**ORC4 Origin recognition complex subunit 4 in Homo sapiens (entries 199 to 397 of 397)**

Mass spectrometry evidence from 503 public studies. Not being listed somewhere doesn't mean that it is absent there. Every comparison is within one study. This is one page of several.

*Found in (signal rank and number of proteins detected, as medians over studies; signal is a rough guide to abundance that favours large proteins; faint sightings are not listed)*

  OCI-AML5 cells: #3400 of 5900 (1 study)
  T cells: #3300 of 5400 (1 study)
  LS174T cells: #3400 of 6000 (1 study)
  PEO1 cells: #3500 of 6300 (1 study)
  A375R cells: #3400 of 5600 (1 study)
  PLB-985 cells: #3400 of 5900 (1 study)
  SIG-M5 cells: #3400 of 5800 (1 study)
  Ewing sarcoma cells: #3800 of 7300 (1 study)
  H9 embryonic stem cells: #3000 of 4600 (1 study)
  H441 cells: #3900 of 7700 (2 studies, 3800 to 4100)
  A-498 cells: #3900 of 7400 (1 study)
  OCI-AML2 cells: #3300 of 5200 (2 studies, 3100 to 3500)
  NCI-H1568 cells: #3900 of 7200 (1 study)
  foreskin fibroblasts: #3900 of 7200 (1 study)
  anterior lens capsule: #3400 of 5500 (1 study)
  SW1463 cells: #4200 of 8600 (1 study)
  NCI-H1975 cells: #4100 of 7900 (1 study)
  glioblastoma cells: #4300 of 8700 (2 studies, 3100 to 5500)
  EGI-1 cells: #3500 of 5800 (1 study)
  U1 cells (Homo sapiens with Human immunodeficiency virus 1): #3700 of 6400 (1 study)
  induced neurons: #4000 of 7600 (3 studies, 3700 to 4200)
  MM.1S cells: #3800 of 6900 (4 studies, 3500 to 4000)
  A375 cells: #3900 of 7200 (4 studies, 3500 to 5500)
  CD4+ CAR-T cells: #3300 of 5100 (1 study)
  SCaBER cells: #3400 of 5400 (1 study)
  HUVEC-CS cells: #3600 of 5900 (1 study)
  SD-1 cells: #3500 of 5700 (1 study)
  liver sinusoidal endothelial cells: #3900 of 6800 (1 study)
  naive T cells: #3400 of 5400 (1 study)
  peripheral blood leukemia cells: #3500 of 5700 (2 studies, 3400 to 3700)
  EOL-1 cells: #3600 of 5900 (1 study)
  hTERT RPE-1 cells: #4100 of 7800 (2 studies, 4000 to 4300)
  T-ALL cells: #4100 of 7500 (1 study)
  PC-3 cells: #3900 of 7000 (6 studies, 2500 to 4200)
  osteoblasts: #4000 of 7100 (1 study)
  MEL202 R625G-DEG cells: #4200 of 7900 (1 study)
  RC-K8 cells: #4200 of 7800 (1 study)
  colon organoids: #4100 of 7500 (1 study)
  LX-2 cells: #4100 of 7300 (2 studies, 3900 to 4300)
  Mono-Mac-6 cells: #3700 of 6000 (1 study)
  GSC456 glioblastoma stem cells: #4000 of 7000 (1 study)
  MM6 cells: #3700 of 5900 (1 study)
  T47D cells: #4000 of 6900 (1 study)
  SaOS-2 cells: #4000 of 7000 (1 study)
  enteroids: #3800 of 6300 (1 study)
  trophoblast stem cells: #3500 of 5200 (2 studies, 2900 to 4100)
  A549-ACE2 cells (Homo sapiens with Severe acute respiratory syndrome-related coronavirus): #3700 of 5700 (1 study)
  Hs 578T cells: #3600 of 5500 (1 study)
  ME-1 cells: #3700 of 5800 (1 study)
  RPE1 cells: #3500 of 5100 (2 studies, 3100 to 3900)
  PSN1 cells: #4600 of 8900 (1 study)
  ML-2 cells: #3700 of 5800 (1 study)
  cholangiocytes: #4200 of 7500 (1 study)
  KG-1a cells: #3800 of 6000 (1 study)
  prostate cancer cells: #4500 of 8400 (2 studies, 4300 to 4700)
  SKM-1 cells: #3800 of 6000 (1 study)
  KCNR cells: #4600 of 8700 (1 study)
  U-87 MG cells: #4400 of 7900 (2 studies, 3900 to 4800)
  ARPE-19 cells: #4500 of 8300 (1 study)
  KM12 cells: #4000 of 6700 (1 study)
  BT-549 cells: #4200 of 7200 (2 studies, 4200 to 4300)
  CD34+ hematopoietic stem/progenitor cells: #4200 of 7000 (1 study)
  A549 cells (Homo sapiens with Influenza B virus): #3600 of 5300 (1 study)
  jejunal enteroids: #4100 of 6700 (1 study)
  SW1990 cells: #4200 of 7000 (1 study)
  urothelial cells: #4400 of 7500 (1 study)
  kidney tubular epithelial cells: #4800 of 9200 (1 study)
  PL-21 cells: #3800 of 5700 (1 study)
  urothelial cells (Homo sapiens with BK polyomavirus): #4400 of 7500 (1 study)
  MV4-11 cells: #4300 of 7000 (4 studies, 3600 to 4600)
  OCI-AML3 cells: #3900 of 6000 (1 study)
  HFFF-TERT fibroblasts (Homo sapiens with human cytomegalovirus): #4400 of 7300 (1 study)
  SET-2 cells: #4000 of 5900 (1 study)
  SK-MEL-2 cells: #4200 of 6600 (1 study)
  differentiated neural progenitor cells: #4000 of 5900 (1 study)
  KM12C cells: #4300 of 6800 (1 study)
  Mast97 cells: #5000 of 8700 (1 study)
  BT-20 cells: #4800 of 8100 (1 study)
  fibroblasts: #4600 of 7300 (3 studies, 3900 to 4900)
  22Rv1 cells: #4300 of 6300 (4 studies, 3000 to 5000)
  MAST109 cells: #5000 of 8700 (1 study)
  proximal tubular epithelial cells: #4300 of 6400 (1 study)
  DU145 cells: #4200 of 6000 (1 study)
  HFFF-TERT fibroblasts (Homo sapiens with Vaccinia virus): #4500 of 6900 (2 studies, 3900 to 5100)
  melanoma: #4700 of 7400 (2 studies, 4400 to 5100)
  MD55A3 cells: #4900 of 7700 (1 study)
  N/TERT-1 keratinocytes: #4600 of 6900 (1 study)
  skin tumor: #4500 of 6500 (1 study)
  K029A cells: #4600 of 6600 (1 study)
  liver metastasis: #4700 of 7000 (1 study)
  ovarian tumor: #5100 of 8100 (2 studies, 4700 to 5500)
  medulloblastoma: #5000 of 7700 (2 studies, 4300 to 5700)
  fibroblasts (Homo sapiens with Murine respirovirus): #4900 of 7300 (1 study)
  lung: #5800 of 9800 (2 studies, 5700 to 5900)
  colorectal tumor: #5300 of 8000 (2 studies, 4200 to 6500)
  iPSC-derived dopaminergic neurons: #5600 of 8800 (1 study)
  medulloblastoma tumor: #5700 of 8300 (1 study)
  head and neck squamous cell carcinoma tumor: #6100 of 9200 (1 study)

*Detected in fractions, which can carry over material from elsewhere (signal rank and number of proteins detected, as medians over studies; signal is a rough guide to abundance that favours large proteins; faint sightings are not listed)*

  virions (Zaire ebolavirus with Homo sapiens): #110 of 3300 (1 study)
  SHEP21N cells, membranes: #860 of 3200 (1 study)
  PC-3 cells, membranes: #1000 of 4600 (1 study)
  HEK293 cells, chromatin: #1100 of 4500 (1 study)
  naive pluripotent stem cells, chromatin: #1300 of 5600 (1 study)
  BEAS-2B cells, nucleus: #1100 of 3600 (1 study)
  HCT116 cells, nucleus: #1300 of 4700 (1 study)
  glioblastoma cells, mitochondria-associated membranes: #1800 of 7500 (1 study)

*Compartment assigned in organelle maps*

  nucleus: U2OS cells, NCI-H1568 cells, NCI-H1975 cells, NCI-H2009 cells, Flp-In 293 cells, HEK293 cells, iNeurons

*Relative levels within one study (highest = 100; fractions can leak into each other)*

  RKO cells 100, induced pluripotent stem cells 90, HT-29 cells 42
  embryonic stem cells 100, embryoid bodies 81, foreskin fibroblasts 52
  embryonic stem cells 100, embryoid bodies 82, foreskin fibroblasts 49
  HL-60 cells 100, UT-7 cells 94, KG-1 cells 85, Kasumi-1 cells 81, down to SET-2 cells 40
  KYSE-270 cells 100, SU.86.86 cells 88, COR-L24 cells 83, TT cells 44
  induced pluripotent stem cells 100, HUVEC 19, iPSC-derived endothelial cells 18
  HPAC cells 100, PANC-1 cells 63, AsPC-1 cells 45, Panc 10.05 cells 43, down to SW1990 cells 21
  HepG2 cells 100, SNU-182 cells 65, PLC/PRF/5 cells 60, Huh-6 cells 53, down to SNU-387 cells 9
  GIN8 cells 100, GIN28 cells 69, GIN31 cells 31, astrocytes 17
  fractions of neural stem cells: nucleus 100, whole 34, cytosol 21
  K562 cells 100, MOLM-16 cells 80, NOMO-1 cells 43

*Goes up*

  urea-soluble insoluble fraction of human HEK293 cells transfected with huntingtin exon 1 constructs; Httex1 72Q vs Httex1 16Q: 3.1x (n=3)
  human HEK293T cells; MG132 vs DMSO in cysteine-free medium: 1.7x (n=4)
  human HFF-1 foreskin fibroblasts; HCMV infection (72 h) vs mock, in wild-type cells: 1.9x (n=4)
  human iPSC-derived NGN2-induced glial-free excitatory neurons (igNeurons) differentiated from iPSCs; day 40 neurons vs undifferentiated iPSCs: 1.7x (n=3)
  human induced pluripotent stem cells 201B7 vs human dermal fibroblasts HDF1388 in culture; iPSC 201B7 vs parental dermal fibroblasts: 15x (n=3)
  human iPSC-derived (KOLF2.1J) neurons differentiated for 21 days; HSV-1 (MOI 1, 5 days) vs mock infection: 1.6x (n=3)
  human KGN granulosa tumor cells; PUM2 siRNA vs non-targeting siRNA: 1.8x (n=3)
  liver tissue from patients with hepatocellular carcinoma; hepatocellular carcinoma tumor vs adjacent non-tumor tissue: 1.9x (n=124)
  early-stage non-small cell lung cancer tumours; large cell neuroendocrine carcinoma vs adenocarcinoma: 1.3x (n=10)
  neurons differentiated from human pluripotent stem cells; fragile X syndrome vs control: quantified only in FXS (n=4)
  human induced pluripotent stem cell-derived retinal pigment epithelium monolayers; 48 h after enzymatic dissociation vs undissociated monolayer: 1.5x (n=3)
  human WPMY-1 prostate stromal cells; miR-141 overexpression vs scrambled control: 1.6x (n=3)

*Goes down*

  human 1BR3-hTERT immortalized fibroblasts; 6 Gy irradiation (48 h) vs untreated, in PBRM1 knockout cells: 1.8x (n=2)
  human A375 melanoma cells; gemcitabine (20 nM, 24 h) vs untreated: 1.6x (n=3)
  10-week cortical organoids differentiated from human induced pluripotent stem cells vs human induced pluripotent stem cells (UCLiOO017-A-1 line); cortical organoids (IDMA medium) vs undifferentiated iPSCs: 3.4x (n=3)
  10-week cortical organoids differentiated from human induced pluripotent stem cells vs human induced pluripotent stem cells (UCLiOO017-A-1 line); cortical organoids (BrainPhys medium) vs undifferentiated iPSCs: 4x (n=3)
  embryoid bodies differentiated from human hi12 iPSCs vs human hi12 induced pluripotent stem cells; embryoid bodies vs iPSCs: 1.4x (n=3)
  human HCT-116 colon cancer cells; CB039 (24 h) vs DMSO: 1.5x (n=4)
  human HCT116 cells; indisulam (24 h) vs DMSO: 1.6x (n=6)
  human HEK293T cells; DMAC1 knockout vs wild type: 1.5x (n=3)
  lysosomes purified from human HEK293T cells; LYSET knockout vs wild type: 2.3x (n=3)
  NP-40-insoluble fraction of human IMR90 lung fibroblasts; replicative senescent vs proliferative: 1.8x (n=4)
  NP-40-soluble fraction of human IMR90 lung fibroblasts; replicative senescent vs proliferative, both ATP-supplemented: 1.7x (n=4)
  total lysate of human IMR90 lung fibroblasts; replicative senescent vs proliferative: 1.7x (n=4)
  proliferative early-passage human IMR90 lung fibroblasts; Inflachromene (5 days) vs untreated: 1.8x (n=3)
  proliferative early-passage human IMR90 lung fibroblasts; serum starvation (0.01% FBS, 1 day) vs complete medium: 1.8x (n=3)
  induced hepatocytes differentiated from human iPSCs in culture vs human induced pluripotent stem cells; induced hepatocytes vs iPSCs, both control: 3x (n=5)
  human hiPSC-derived Ngn2-induced neurons vs human hiPSCs; Ngn2-induced neurons (18 days) vs hiPSCs: 3.1x (n=2)
  H9 human embryonic stem cells differentiating into induced neurons by NGN2 induction; day 2 vs day 0 of neuronal differentiation: 1.3x (n=2)
  H9 human embryonic stem cells differentiating into induced neurons by NGN2 induction; day 4 vs day 0 of neuronal differentiation: 1.6x (n=2)
  H9 human embryonic stem cells differentiating into induced neurons by NGN2 induction; day 6 vs day 0 of neuronal differentiation: 1.9x (n=2)
  H9 human embryonic stem cells differentiating into induced neurons by NGN2 induction; day 8 vs day 0 of neuronal differentiation: 1.8x (n=2); this study has 2 more such comparisons
  human iPSC-derived cells carrying doxycycline-inducible NGN2, cultured feeder-free; day 7 of neuronal induction vs undifferentiated iPSCs: 1.8x (n=3)
  human iPSC-derived cells carrying doxycycline-inducible NGN2, cultured feeder-free; day 14 of neuronal induction vs undifferentiated iPSCs: 1.6x (n=3)
  human iPSC-derived cardiomyocytes; day 60 vs day 5 of maturation, cTnC D65A mutant: 5.9x (n=3)
  human iPSC-derived endothelial cells vs human induced pluripotent stem cells; iPSC-derived endothelial cells (day 21) vs undifferentiated iPSCs: 5.5x (n=3)
  human induced pluripotent stem cells differentiated into keratinocytes in culture; day 17 of differentiation vs day 0: 2.4x (n=5)
  human KOLF2.1J iPSCs differentiated into neurons in culture; day 7 of neuronal differentiation vs undifferentiated iPSCs: 1.7x (n=5)
  human KOLF2.1J iPSCs differentiated into neurons in culture; day 10 of neuronal differentiation vs undifferentiated iPSCs: 2.3x (n=5)
  human KOLF2.1J iPSCs differentiated into neurons in culture; day 14 of neuronal differentiation vs undifferentiated iPSCs: 2.2x (n=5)
  human KOLF2.1J iPSCs differentiated into neurons in culture; day 21 of neuronal differentiation vs undifferentiated iPSCs: 2.6x (n=5)
  human KOLF2.1J iPSCs differentiated into neurons in culture; day 28 of neuronal differentiation vs undifferentiated iPSCs: 2.4x (n=5)
  human Ff-I01 iPSCs differentiated into hepatocyte-like cells in 2D culture; day 9 of differentiation vs day 0 iPSCs: 1.6x (n=3)
  human Ff-I01 iPSCs differentiated into hepatocyte-like cells in 2D culture; day 11 of differentiation vs day 0 iPSCs: 2x (n=3)
  human Ff-I01 iPSCs differentiated into hepatocyte-like cells in 2D culture; day 13 of differentiation vs day 0 iPSCs: 2.7x (n=3)
  human Ff-I01 iPSCs differentiated into hepatocyte-like cells in 2D culture; day 17 of differentiation vs day 0 iPSCs: 2.2x (n=2)
  human Ff-I01 iPSCs differentiated into hepatocyte-like cells in 2D culture; day 21 of differentiation vs day 0 iPSCs: 4.1x (n=3)
  human jejunal enteroids derived from adult stem cells; apical-out suspension culture vs Matrigel culture, both in differentiation medium for 6 days: 2.2x (n=4)
  human K029A melanoma cells; chronic BRAF-inhibitor resistant vs parental, both DMSO-treated: 1.4x (n=3)
  human LNCaP cells grown in charcoal-stripped serum medium; 10 nM R1881 vs ethanol vehicle: 1.9x (n=3)
  human LUHMES cells differentiated towards neurons in culture; day 15 of differentiation vs day 0, wild type: 2.1x (n=3)
  human MCF10A cells; TGF-β1 (10 days) vs untreated: 1.5x (n=2)
  human MCF7 breast cancer cells; STARD7 shRNA knockdown vs control shRNA: 1.6x (n=3)
  human MDA-MB-231 breast cancer cells; palbociclib (7 days) vs DMSO, in serum-containing medium: 1.6x (n=2)
  human MDA-MB-231 breast cancer cells; palbociclib (7 days) vs DMSO, serum-free medium for the last 24 h: 1.5x (n=3)
  pancreatic cells differentiated in vitro from human embryonic stem cell line HUES8; day 59 duct-like organoids vs day 13 pancreatic progenitors: 1.6x (n=3)
  human PaTu-8988T pancreatic cancer cells; 5 uM brequinar (24 h) vs DMSO: 1.3x (n=3)
  human PC3 cells; compound T (48 h) vs DMSO: 1.6x (n=3)
  human RD-ES Ewing sarcoma cells with doxycycline-inducible EWSR1-FLI1 shRNA; doxycycline-induced EWSR1-FLI1 knockdown vs untreated: 1.6x (n=3)
  human ReNcell neural stem cells differentiated into neurons; day 3 vs day 0 of neuronal induction, 2D culture: 1.4x (n=2)
  human ReNcell neural stem cells differentiated into neurons; day 8 vs day 0 of neuronal induction, 2D culture: 1.5x (n=2)
  human ReNcell neural stem cells differentiated into neurons; day 18 vs day 0 of neuronal induction, 2D culture: 1.6x (n=2)
  human RPE1 cells arrested in G1 with palbociclib; palbociclib 6 days vs 2 days: 1.6x (n=3)
  human SH-SY5Y neuroblastoma cells; FT671 vs DMSO, undifferentiated: 1.7x (n=3)
  human SH-SY5Y neuroblastoma cells; retinoic acid in 3% FBS for 6 days vs undifferentiated: 1.6x (n=3)
  human SH-SY5Y neuroblastoma cells; differentiation for 10 days vs undifferentiated, wild type: 1.8x (n=3)

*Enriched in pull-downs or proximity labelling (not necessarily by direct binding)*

  streptavidin pull-downs of biotinylated proteins from human RKO cells expressing TurboID-TRIM52 vs streptavidin pull-downs of biotinylated proteins from human RKO cells expressing TurboID-EGFP; TurboID-TRIM52 pull-down vs TurboID-EGFP pull-down, both untreated: 5.4x (n=3)
  streptavidin pull-downs of biotinylated proteins from human RKO cells expressing TurboID-TRIM52 vs streptavidin pull-downs of biotinylated proteins from human RKO cells expressing TurboID-EGFP; TurboID-TRIM52 pull-down vs TurboID-EGFP pull-down, both with epoxomicin: 4.2x (n=3)
  anti-telomere-factor ChIP pull-downs of crosslinked chromatin from human U2OS cells; TRF2 ChIP vs IgG ChIP: quantified only in TRF2 ChIP (n=4)
  anti-TRF2 ChIP from crosslinked human U2OS cells vs anti-IgG ChIP from crosslinked human U2OS cells; TRF2 ChIP vs IgG ChIP: quantified only in TRF2 ChIP (n=4)
  streptavidin pull-downs from human U2OS Flp-In T-REx cells expressing TurboID fusions, induced with tetracycline for 24 h; TurboID-Δ40p53α pull-down vs TurboID alone: 3.7x (n=3)

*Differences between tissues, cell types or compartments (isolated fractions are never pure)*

  Homo sapiens CD4+ T cells; nucleus vs cytosol, resting cells: 2.2x higher (n=3)
  Homo sapiens; fibroblasts vs iPSCs: 1.5x lower (n=3)
  Homo sapiens; foreskin fibroblasts vs H9 embryonic stem cells: 1.9x lower (n=3)
  Homo sapiens; foreskin fibroblasts vs HS980 embryonic stem cells: 2x lower (n=3)
  Homo sapiens; HCT116 vs HCT15 cells, both with BSA vehicle: 2.2x higher (n=6)
  Homo sapiens HEK293F cells; nuclear fraction vs cytoplasmic fraction: 4.5x higher (n=4)
  Homo sapiens; HT-29 cells vs iPSCs: 2x lower (n=3)
  Homo sapiens; HUVECs vs iPSCs: 5.2x lower (n=3)
  human neural stem cells; nucleus vs whole cell input: 2.8x higher (n=4)
  human neural stem cells; nucleus vs cytosol: 4.4x higher (n=4)